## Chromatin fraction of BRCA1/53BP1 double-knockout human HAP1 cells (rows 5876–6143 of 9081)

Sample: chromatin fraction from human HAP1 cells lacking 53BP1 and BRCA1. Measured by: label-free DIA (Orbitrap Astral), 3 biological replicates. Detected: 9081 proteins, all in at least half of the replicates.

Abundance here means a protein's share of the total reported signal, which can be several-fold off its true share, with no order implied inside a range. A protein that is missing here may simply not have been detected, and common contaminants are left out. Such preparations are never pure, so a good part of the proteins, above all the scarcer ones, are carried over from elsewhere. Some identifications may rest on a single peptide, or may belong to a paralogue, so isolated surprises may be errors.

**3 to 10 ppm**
- AAMDC Mth938 domain-containing protein | usual location: cytoplasm
- ABHD6 Monoacylglycerol lipase ABHD6 | usual location: late endosome membrane and lysosome
- ACOT8 Acyl-coenzyme A thioesterase 8 | usual location: peroxisome
- AHCYL2 Adenosylhomocysteinase 3 | usual location: cytoplasm and microsome
- AKT3 RAC-gamma serine/threonine-protein kinase | usual location: nucleus and cytoplasm
- ALCAM CD166 antigen | usual location: cell membrane and cell projection
- ALKBH7 Alpha-ketoglutarate-dependent dioxygenase alkB homolog 7, mitochondrial | usual location: mitochondrion
- ANGEL2 Protein angel homolog 2
- ANKRD54 Ankyrin repeat domain-containing protein 54 | usual location: nucleus and cytoplasm
- AP4E1 AP-4 complex subunit epsilon-1 | usual location: Golgi
- ARHGAP12 Rho GTPase-activating protein 12
- ARHGAP19 Rho GTPase-activating protein 19 | usual location: nucleus
- ARHGAP31 Rho GTPase-activating protein 31 | usual location: cell projection and lamellipodium
- ARHGEF10 Rho guanine nucleotide exchange factor 10
- ARV1 Protein ARV1 | usual location: endoplasmic reticulum
- ATF6B Cyclic AMP-dependent transcription factor ATF-6 beta | usual location: endoplasmic reticulum and nucleus
- ATG13 Autophagy-related protein 13 | usual location: cytoplasm and cytosol
- ATG7 Ubiquitin-like modifier-activating enzyme ATG7 | usual location: cytoplasm and preautophagosomal structure
- ATM Serine-protein kinase ATM | usual location: nucleus and cytoplasmic vesicle
- B4GALNT1 Beta-1,4 N-acetylgalactosaminyltransferase 1 | usual location: Golgi
- B4GALT5 Beta-1,4-galactosyltransferase 5 | usual location: Golgi
- BCL10 B-cell lymphoma/leukemia 10 | usual location: cytoplasm and perinuclear region
- BID BH3-interacting domain death agonist | usual location: cytoplasm and mitochondrion
- BLTP3B Bridge-like lipid transfer protein family member 3B | usual location: cytoplasm and cytosol
- BRWD3 Bromodomain and WD repeat-containing protein 3
- BTN2A1 Butyrophilin subfamily 2 member A1 | usual location: membrane
- C1orf226 Uncharacterized protein C1orf226
- C1orf52 UPF0690 protein C1orf52
- C2orf69 Mitochondrial protein C2orf69 | usual location: mitochondrion
- C3orf33 Protein C3orf33 | usual location: membrane and secreted
- CAMK2G Calcium/calmodulin-dependent protein kinase type II subunit gamma | usual location: sarcoplasmic reticulum membrane
- CAMSAP3 Calmodulin-regulated spectrin-associated protein 3 | usual location: cytoplasm and cytoskeleton
- CAP2 Adenylyl cyclase-associated protein 2 | usual location: cell membrane
- CAPN6 Calpain-6 | usual location: cytoplasm and perinuclear region
- CASP2 Caspase-2
- CASP7 Caspase-7 | usual location: cytoplasm and cytosol
- CBX2 Chromobox protein homolog 2 | usual location: nucleus and chromosome
- CC2D1B Coiled-coil and C2 domain-containing protein 1B | usual location: nucleus
- CCDC91 Coiled-coil domain-containing protein 91 | usual location: membrane and Golgi
- CCNC Cyclin-C | usual location: nucleus
- CCNDBP1 Cyclin-D1-binding protein 1 | usual location: cytoplasm and nucleus
- CCNL1 Cyclin-L1 | usual location: nucleus and nucleoplasm
- CCNT2 Cyclin-T2 | usual location: cytoplasm and perinuclear region
- CDAN1 Codanin-1 | usual location: cytoplasm and nucleus
- CDK2AP1/CDK2AP2 Cyclin-dependent kinase 2-associated protein 1 | usual location: nucleus and chromosome
- CDK5RAP2 CDK5 regulatory subunit-associated protein 2 | usual location: cytoplasm and cytoskeleton
- CEBPG CCAAT/enhancer-binding protein gamma | usual location: nucleus
- CENPA Histone H3-like centromeric protein A | usual location: nucleus and chromosome
- CEP97 Centrosomal protein of 97 kDa | usual location: cytoplasm and cytoskeleton
- CFAP36 Cilia- and flagella-associated protein 36 | usual location: nucleus and cytoplasm
- CHD2 Chromodomain-helicase-DNA-binding protein 2 | usual location: nucleus
- CHMP6 Charged multivesicular body protein 6 | usual location: endomembrane system and endosome membrane
- CHSY1 Chondroitin sulfate synthase 1 | usual location: Golgi and secreted
- CHURC1 Protein Churchill
- CIC Protein capicua homolog | usual location: nucleus
- CMC1 COX assembly mitochondrial protein homolog | usual location: mitochondrion
- CMIP C-Maf-inducing protein | usual location: nucleus and cytoplasm
- COG7 Conserved oligomeric Golgi complex subunit 7 | usual location: Golgi
- COMMD1 COMM domain-containing protein 1 | usual location: nucleus and cytoplasm
- COX7A2L Cytochrome c oxidase subunit 7A2-like, mitochondrial | usual location: mitochondrion
- CRYBG3 Very large A-kinase anchor protein
- CYBRD1 Plasma membrane ascorbate-dependent reductase CYBRD1 | usual location: cell membrane and apical cell membrane
- DESI1 Desumoylating isopeptidase 1 | usual location: cytoplasm and nucleus
- DIP2A/DIP2C Disco-interacting protein 2 homolog A | usual location: cell membrane and mitochondrion
- DLX6 Homeobox protein DLX-6 | usual location: nucleus
- DNM1 Dynamin-1 | usual location: cell membrane and membrane
- DPH2 2-(3-amino-3-carboxypropyl)histidine synthase subunit 2
- DSCC1 Sister chromatid cohesion protein DCC1 | usual location: nucleus
- DTL Denticleless protein homolog | usual location: nucleus and cytoplasm
- DTX3L E3 ubiquitin-protein ligase DTX3L | usual location: cytoplasm and nucleus
- E2F3 Transcription factor E2F3 | usual location: nucleus
- E2F5/E2F4 Transcription factor E2F5 | usual location: nucleus
- EDRF1 Erythroid differentiation-related factor 1 | usual location: nucleus
- EEF2K Eukaryotic elongation factor 2 kinase
- EFR3A Protein EFR3 homolog A | usual location: cell membrane and cytoplasm
- EHBP1/EHBP1L1 EH domain-binding protein 1 | usual location: cytoplasm and membrane
- ELP6 Elongator complex protein 6 | usual location: cytoplasm and nucleus
- EML3 Echinoderm microtubule-associated protein-like 3 | usual location: cytoplasm and cytoskeleton
- EPC2 Enhancer of polycomb homolog 2 | usual location: nucleus
- EPOP Elongin BC and Polycomb repressive complex 2-associated protein | usual location: nucleus and chromosome
- EPS8 Epidermal growth factor receptor kinase substrate 8 | usual location: cytoplasm and cell cortex
- ERCC2 General transcription and DNA repair factor IIH helicase subunit XPD | usual location: nucleus and cytoplasm
- ERICH5 Glutamate-rich protein 5
- ERVK-9/ERVK-7/ERVK-24/… Endogenous retrovirus group K member 9 Pol protein | usual location: cell membrane
- ESRP1 Epithelial splicing regulatory protein 1 | usual location: nucleus
- FAM136A Protein FAM136A
- FAR2 Fatty acyl-CoA reductase 2 | usual location: peroxisome
- FBXL18 F-box/LRR-repeat protein 18
- FBXO11 F-box only protein 11 | usual location: nucleus and chromosome
- FEM1B Protein fem-1 homolog B | usual location: cytoplasm and nucleus
- FIG4 Polyphosphoinositide phosphatase | usual location: endosome membrane
- FLYWCH1/FLYWCH2 FLYWCH-type zinc finger-containing protein 1 | usual location: nucleus and chromosome
- FOLH1 Glutamate carboxypeptidase 2 | usual location: cell membrane and cytoplasm
- FTSJ1 tRNA (cytidine(32)/guanosine(34)-2'-O)-methyltransferase | usual location: cytoplasm and nucleus
- GAB1 GRB2-associated-binding protein 1
- GALE UDP-glucose 4-epimerase
- GALNT4 Polypeptide N-acetylgalactosaminyltransferase 4 | usual location: Golgi
- GBA2 Non-lysosomal glucosylceramidase | usual location: endoplasmic reticulum and Golgi
- GDE1 Glycerophosphodiester phosphodiesterase 1 | usual location: cell membrane and cytoplasmic vesicle membrane
- GLYATL2 Glycine N-acyltransferase-like protein 2 | usual location: endoplasmic reticulum
- GMPPB Mannose-1-phosphate guanylyltransferase catalytic subunit beta | usual location: cytoplasm
- GNG12 Guanine nucleotide-binding protein G(I)/G(S)/G(O) subunit gamma-12 | usual location: cell membrane
- GNPTG N-acetylglucosamine-1-phosphotransferase subunit gamma | usual location: secreted and Golgi
- GPN3 GPN-loop GTPase 3
- GPR180 Integral membrane protein GPR180 | usual location: membrane
- GSDME Gasdermin-E | usual location: cell membrane and cytoplasm
- HAUS5 HAUS augmin-like complex subunit 5 | usual location: cytoplasm and cytoskeleton
- HAUS6 HAUS augmin-like complex subunit 6 | usual location: cytoplasm and cytoskeleton
- HEATR5B HEAT repeat-containing protein 5B | usual location: cytoplasm and perinuclear region
- HEG1 Protein HEG homolog 1 | usual location: cell membrane and cell junction
- HOXC13 Homeobox protein Hox-C13 | usual location: nucleus
- IAH1 Isoamyl acetate-hydrolyzing esterase 1 homolog
- IFNAR1 Interferon alpha/beta receptor 1 | usual location: cell membrane and late endosome
- ING3 Inhibitor of growth protein 3 | usual location: nucleus
- INTS6L Integrator complex subunit 6-like
- IREB2 Iron-responsive element-binding protein 2 | usual location: cytoplasm
- IRF3 Interferon regulatory factor 3 | usual location: cytoplasm and nucleus
- JADE3 Protein Jade-3
- JAG2 Protein jagged-2 | usual location: membrane
- KAT14 Cysteine-rich protein 2-binding protein | usual location: nucleus and cytoplasm
- KAZN Kazrin | usual location: cytoplasm and cytoskeleton
- KDM4D Lysine-specific demethylase 4D | usual location: nucleus
- KIAA1549 UPF0606 protein KIAA1549 | usual location: membrane and cell projection
- KLHL15 Kelch-like protein 15 | usual location: nucleus
- KMT2D Histone-lysine N-methyltransferase 2D | usual location: nucleus
- KPNA5 Importin subunit alpha-6 | usual location: cytoplasm
- KTI12 Protein KTI12 homolog
- LGALS8 Galectin-8 | usual location: cytoplasmic vesicle and cytoplasm
- LONRF2 LON peptidase N-terminal domain and RING finger protein 2
- MANBA Beta-mannosidase | usual location: lysosome
- MAP2K3 Dual specificity mitogen-activated protein kinase kinase 3
- MAP3K20 Mitogen-activated protein kinase kinase kinase 20 | usual location: cytoplasm and nucleus
- MFNG/HSD11B2 Beta-1,3-N-acetylglucosaminyltransferase manic fringe | usual location: Golgi
- MGAT5 Alpha-1,6-mannosylglycoprotein 6-beta-N-acetylglucosaminyltransferase A | usual location: Golgi and secreted
- MID1 E3 ubiquitin-protein ligase Midline-1 | usual location: cytoplasm and cytoskeleton
- MIF4GD MIF4G domain-containing protein | usual location: cytoplasm and nucleus
- MLLT10 Protein AF-10 | usual location: nucleus
- MMADHC Cobalamin trafficking protein CblD | usual location: cytoplasm and mitochondrion
- MOB3A MOB kinase activator 3A
- MOCS1 Molybdenum cofactor biosynthesis protein 1
- MPPED2 Metallophosphoesterase MPPED2
- MPV17L2 Mpv17-like protein 2 | usual location: membrane and mitochondrion
- MRNIP MRN complex-interacting protein | usual location: nucleus and nucleoplasm
- MTFMT Methionyl-tRNA formyltransferase, mitochondrial | usual location: mitochondrion
- MTMR12 Myotubularin-related protein 12 | usual location: cytoplasm and sarcoplasmic reticulum
- MTMR14 Phosphatidylinositol-3,5-bisphosphate 3-phosphatase MTMR14 | usual location: cytoplasm
- NAA30 N-alpha-acetyltransferase 30 | usual location: cytoplasm and nucleus
- NAV1 Neuron navigator 1 | usual location: cytoplasm and cytoskeleton
- NAXD ATP-dependent (S)-NAD(P)H-hydrate dehydratase | usual location: mitochondrion
- NDUFB1 NADH dehydrogenase [ubiquinone] 1 beta subcomplex subunit 1 | usual location: mitochondrion
- NDUFV3 NADH dehydrogenase [ubiquinone] flavoprotein 3, mitochondrial | usual location: mitochondrion
- NEU3 Sialidase-3 | usual location: cell membrane and membrane
- NFATC3 Nuclear factor of activated T-cells, cytoplasmic 3 | usual location: cytoplasm and nucleus
- NHLRC3 NHL repeat-containing protein 3 | usual location: secreted
- NIPAL3 NIPA-like protein 3 | usual location: membrane
- NOTCH1 Neurogenic locus notch homolog protein 1 | usual location: cell membrane and late endosome membrane
- NOTCH3 Neurogenic locus notch homolog protein 3 | usual location: cell membrane and nucleus
- NPTX1 Neuronal pentraxin-1 | usual location: secreted and cytoplasmic vesicle
- NSA2 Ribosome biogenesis protein NSA2 homolog | usual location: nucleus and nucleolus
- NSD1 Histone-lysine N-methyltransferase, H3 lysine-36 specific | usual location: nucleus and chromosome
- NUFIP1 FMR1-interacting protein NUFIP1 | usual location: nucleus
- NXPH4 Neurexophilin-4 | usual location: secreted
- OSBPL5 Oxysterol-binding protein-related protein 5 | usual location: endoplasmic reticulum
- OTX1 Homeobox protein OTX1 | usual location: nucleus
- P3H3 Prolyl 3-hydroxylase 3 | usual location: endoplasmic reticulum
- PAN2 PAN2-PAN3 deadenylation complex catalytic subunit PAN2 | usual location: cytoplasm and p-body
- PCNT Pericentrin | usual location: cytoplasm and cytoskeleton
- PDPN Podoplanin | usual location: membrane and cell projection
- PDRG1 p53 and DNA damage-regulated protein 1 | usual location: cytoplasm
- PEF1 Peflin | usual location: cytoplasm and endoplasmic reticulum
- PFKFB3 6-phosphofructo-2-kinase/fructose-2,6-bisphosphatase 3
- PHC1 Polyhomeotic-like protein 1 | usual location: nucleus
- PHKA1 Phosphorylase b kinase regulatory subunit alpha, skeletal muscle isoform | usual location: cell membrane
- PHKB Phosphorylase b kinase regulatory subunit beta | usual location: cell membrane
- PLAAT3 Phospholipase A and acyltransferase 3 | usual location: cell membrane and cytoplasm
- PLCD1 1-phosphatidylinositol 4,5-bisphosphate phosphodiesterase delta-1
- PMS2P11 Putative postmeiotic segregation increased 2-like protein 11
- PNMA2 Paraneoplastic antigen Ma2 | usual location: nucleus and nucleolus
- PPCS Phosphopantothenate--cysteine ligase
- PPM1D Protein phosphatase 1D | usual location: nucleus and cytoplasm
- PRMT7 Protein arginine N-methyltransferase 7 | usual location: cytoplasm and cytosol
- PRR12 Proline-rich protein 12 | usual location: nucleus and postsynaptic density
- PTPN12 Tyrosine-protein phosphatase non-receptor type 12 | usual location: cytoplasm and cell junction
- PTRH1 Peptidyl-tRNA hydrolase
- PXK PX domain-containing protein kinase-like protein | usual location: cytoplasm and cell membrane
- Q6ZSR9 Uncharacterized protein FLJ45252
- RABGEF1 Rab5 GDP/GTP exchange factor | usual location: cytoplasm and early endosome
- RAPGEF1 Rap guanine nucleotide exchange factor 1 | usual location: early endosome
- RASA1 Ras GTPase-activating protein 1 | usual location: cytoplasm
- RBL1 Retinoblastoma-like protein 1 | usual location: nucleus
- RBX1 E3 ubiquitin-protein ligase RBX1 | usual location: cytoplasm and nucleus
- REPS2 RalBP1-associated Eps domain-containing protein 2 | usual location: cytoplasm
- RFK Riboflavin kinase | usual location: cytoplasm
- RIPOR1 Rho family-interacting cell polarization regulator 1 | usual location: cytoplasm and Golgi
- RPAIN RPA-interacting protein | usual location: cytoplasm and nucleus
- RSPRY1 RING finger and SPRY domain-containing protein 1 | usual location: secreted
- S100A10 Protein S100-A10
- S100PBP S100P-binding protein | usual location: nucleus
- SCRN3 Secernin-3
- SCYL3 Protein-associating with the carboxyl-terminal domain of ezrin | usual location: cytoplasm and Golgi
- SDSL Serine dehydratase-like
- SENP1 Sentrin-specific protease 1 | usual location: nucleus and cytoplasm
- SEPTIN5 Septin-5 | usual location: cytoplasm and cytoskeleton
- SERPINF1 Pigment epithelium-derived factor | usual location: secreted and melanosome
- SGPP1 Sphingosine-1-phosphate phosphatase 1 | usual location: endoplasmic reticulum and cell membrane
- SH3BP1/BARGIN SH3 domain-binding protein 1 | usual location: cell projection and cell junction
- SIPA1 Signal-induced proliferation-associated protein 1 | usual location: nucleus and cytoplasm
- SIX3 Homeobox protein SIX3 | usual location: nucleus
- SLC12A4 Solute carrier family 12 member 4 | usual location: cell membrane
- SLC23A2 Solute carrier family 23 member 2 | usual location: cell membrane
- SLC35E1 Solute carrier family 35 member E1 | usual location: membrane
- SLC5A3 Sodium/myo-inositol cotransporter | usual location: apical cell membrane and basolateral cell membrane
- SLC8B1 Mitochondrial sodium/calcium exchanger protein | usual location: mitochondrion
- SMAD9/SMAD1 Mothers against decapentaplegic homolog 9 | usual location: cytoplasm and nucleus
- SMG8 Nonsense-mediated mRNA decay factor SMG8
- SMYD5 Protein-lysine N-trimethyltransferase SMYD5 | usual location: cytoplasm
- SNX14 Sorting nexin-14 | usual location: lysosome and late endosome membrane
- STK10 Serine/threonine-protein kinase 10 | usual location: cell membrane
- STXBP4 Syntaxin-binding protein 4 | usual location: cytoplasm
- SUPT7L STAGA complex 65 subunit gamma | usual location: nucleus
- SUV39H1 Histone-lysine N-methyltransferase SUV39H1 | usual location: nucleus and nucleoplasm
- SYN2 Synapsin-2 | usual location: synapse
- TANGO6 Transport and Golgi organization protein 6 homolog | usual location: membrane
- TARBP1 tRNA (guanosine(18)-2'-O)-methyltransferase TARBP1
- TAX1BP1 Tax1-binding protein 1 | usual location: cytoplasm and mitochondrion
- TBX5 T-box transcription factor TBX5 | usual location: nucleus and cytoplasm
- TMED8 Protein TMED8
- TMEM101 Transmembrane protein 101 | usual location: membrane
- TMEM120B Transmembrane protein 120B | usual location: nucleus
- TMEM147 BOS complex subunit TMEM147 | usual location: endoplasmic reticulum and nucleus
- TMEM181 Transmembrane protein 181 | usual location: membrane
- TMEM260 Protein O-mannosyl-transferase TMEM260 | usual location: endoplasmic reticulum and membrane
- TMEM54 Transmembrane protein 54 | usual location: membrane
- TMTC4 Protein O-mannosyl-transferase TMTC4 | usual location: membrane and endoplasmic reticulum
- TOM1L2 TOM1-like protein 2
- TRAPPC1 Trafficking protein particle complex subunit 1 | usual location: Golgi and endoplasmic reticulum
- TRAPPC11 Trafficking protein particle complex subunit 11 | usual location: Golgi
- TRIM14 Tripartite motif-containing protein 14 | usual location: mitochondrion and cytoplasmic vesicle
- TRIM5 Tripartite motif-containing protein 5 | usual location: cytoplasm and nucleus
- TRIM58 E3 ubiquitin-protein ligase TRIM58
- TTI2 TELO2-interacting protein 2
- TTL Tubulin--tyrosine ligase
- TUBAL3 Tubulin alpha chain-like 3 | usual location: cytoplasm and cytoskeleton
- TUBGCP4 Gamma-tubulin complex component 4 | usual location: cytoplasm and cytoskeleton
- TVP23B/TVP23C Golgi apparatus membrane protein TVP23 homolog B | usual location: membrane
- TWNK Twinkle mtDNA helicase | usual location: mitochondrion
- UAP1L1 UDP-N-acetylhexosamine pyrophosphorylase-like protein 1
- UBN1 Ubinuclein-1 | usual location: nucleus and nucleoplasm
- UBTD2/UBTD1 Ubiquitin domain-containing protein 2 | usual location: cytoplasm
- USP25 Ubiquitin carboxyl-terminal hydrolase 25 | usual location: cytoplasm and nucleus
- VPS52 Vacuolar protein sorting-associated protein 52 homolog | usual location: Golgi and endosome membrane
- WASH3P/WASH2P Putative WAS protein family homolog 3 | usual location: early endosome and early endosome membrane
- WDR45 WD repeat domain phosphoinositide-interacting protein 4 | usual location: preautophagosomal structure and cytoplasm
- WDR47 WD repeat-containing protein 47 | usual location: cytoplasm and cytoskeleton
- WDR6 tRNA (34-2'-O)-methyltransferase regulator WDR6 | usual location: cytoplasm
- WDR62 WD repeat-containing protein 62 | usual location: nucleus and cytoplasm
- WWC1 Protein KIBRA | usual location: cytoplasm and perinuclear region
- XPA DNA repair protein complementing XP-A cells | usual location: nucleus
- XPO6 Exportin-6 | usual location: nucleus and cytoplasm
- YIPF1 Protein YIPF1 | usual location: Golgi and late endosome membrane
- ZBTB11 Zinc finger and BTB domain-containing protein 11 | usual location: nucleus and nucleolus
- ZDHHC20 Palmitoyltransferase ZDHHC20 | usual location: Golgi and cell membrane
- ZNF131 Zinc finger protein 131 | usual location: nucleus
- ZNF195 Zinc finger protein 195 | usual location: nucleus
- ZNF217 Zinc finger protein 217 | usual location: nucleus
- ZNF45/ZNF224/ZNF221/… Zinc finger protein 45 | usual location: nucleus
- ZNF8 Zinc finger protein 8 | usual location: nucleus
- ZZEF1 Zinc finger ZZ-type and EF-hand domain-containing protein 1